== Daphnia magna APZ42_033020, Alpha-soluble NSF attachment protein ==

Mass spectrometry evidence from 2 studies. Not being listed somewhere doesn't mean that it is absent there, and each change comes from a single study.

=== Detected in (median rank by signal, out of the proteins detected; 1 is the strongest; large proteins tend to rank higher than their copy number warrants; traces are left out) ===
  gut	rank 1100 of 5000 (1 study)
  whole organism	rank 860 of 2300 (1 study)
  whole body	rank 1500 of 4400 (1 study)